Title: VTS1 (RNA-binding protein VTS1), Saccharomyces cerevisiae

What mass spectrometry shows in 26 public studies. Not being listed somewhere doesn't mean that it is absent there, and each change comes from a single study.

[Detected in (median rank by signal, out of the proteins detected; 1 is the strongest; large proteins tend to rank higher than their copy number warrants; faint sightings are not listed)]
- cultured cells  no. 2200 of 3600 (20 studies, middle half 1900 to 2500)

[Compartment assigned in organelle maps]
- cytosol  yeast cells

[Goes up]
- 30 min recovery vs YPE growth, wild type — Saccharomyces cerevisiae cells — 1.6-fold (n=3)
- 2 h recovery vs YPE growth, wild type — Saccharomyces cerevisiae cells — 2.1-fold (n=3)

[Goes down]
- tunicamycin (4 h) vs untreated — wild-type Saccharomyces cerevisiae cells grown in SCD medium — 2.1-fold (n=4)
- rpn4 deletion vs wild type, both untreated — wild-type Saccharomyces cerevisiae cells grown in SCD medium — 1.6-fold (n=4)
- desiccated and rehydrated soluble fraction vs total lysate — clarified lysate of Saccharomyces cerevisiae BY4742 cells from log-phase culture — 2.1-fold (n=3)
- 2 ug/ml tunicamycin (3 h) vs untreated — whole-cell homogenate of Saccharomyces cerevisiae (strain SSY122) cells grown in SCD medium — 2.3-fold (n=3)

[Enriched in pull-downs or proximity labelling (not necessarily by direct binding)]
- HA-PUB1 WT pull-down vs background control pull-down — anti-HA pull-downs from Saccharomyces cerevisiae cell lysates — 4.2-fold (n=5)
- Dhh1-TAP pull-down vs total extract — TAP-tag purifications from Saccharomyces cerevisiae cells vs total protein extract of Saccharomyces cerevisiae cells — quantified only in Dhh1 pull-down (n=3)

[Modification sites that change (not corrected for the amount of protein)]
- S137 phosphorylation (Q08831): rapamycin for 1 h vs untreated, in npr1 deletion cells — Saccharomyces cerevisiae cells grown in synthetic dextrose complete medium — 1.9-fold lower (n=3)
- S137 phosphorylation (Q08831): nitrogen starvation vs exponential growth, wild type — Saccharomyces cerevisiae wild-type cells grown in synthetic dextrose complete medium — 5.6-fold lower (n=6)
- S14 phosphorylation (Q08831): 8 days of starvation vs exponential growth, both untreated — Saccharomyces cerevisiae cells grown in SD medium — quantified only in day 8 untreated (n=3)
- S14 phosphorylation (Q08831): nitrogen starvation vs exponential growth, wild type — Saccharomyces cerevisiae wild-type cells grown in synthetic dextrose complete medium — 2.2-fold higher (n=6)
- S168 phosphorylation (Q08831): rapamycin for 1 h vs untreated, in npr1 deletion cells — Saccharomyces cerevisiae cells grown in synthetic dextrose complete medium — 1.7-fold higher (n=3)
- S30 phosphorylation (Q08831): 8 days of starvation vs exponential growth, both untreated — Saccharomyces cerevisiae cells grown in SD medium — 8.7-fold lower (n=3)
- S30 phosphorylation (Q08831): nitrogen starvation vs exponential growth, wild type — Saccharomyces cerevisiae wild-type cells grown in synthetic dextrose complete medium — 5.4-fold higher (n=6)
- S311 phosphorylation (Q08831): 8 days of starvation vs exponential growth, both untreated — Saccharomyces cerevisiae cells grown in SD medium — 1.7-fold lower (n=3)
- S311 phosphorylation (Q08831): nitrogen starvation vs exponential growth, wild type — Saccharomyces cerevisiae wild-type cells grown in synthetic dextrose complete medium — 2.6-fold higher (n=6)
- S319 phosphorylation (Q08831): 8 days of starvation vs exponential growth, both untreated — Saccharomyces cerevisiae cells grown in SD medium — 3.8-fold lower (n=3)
- S319 phosphorylation (Q08831): nitrogen starvation vs exponential growth, wild type — Saccharomyces cerevisiae wild-type cells grown in synthetic dextrose complete medium — 1.6-fold lower (n=6)
- S319 phosphorylation (Q08831): starvation vs exponential growth — Saccharomyces cerevisiae BY4741 cells — 5.6-fold lower (n=2)
- S33 phosphorylation (Q08831): nitrogen starvation vs exponential growth, wild type — Saccharomyces cerevisiae wild-type cells grown in synthetic dextrose complete medium — 4.6-fold higher (n=6)
- S34 phosphorylation (Q08831): nitrogen starvation vs exponential growth, wild type — Saccharomyces cerevisiae wild-type cells grown in synthetic dextrose complete medium — 3.1-fold higher (n=6)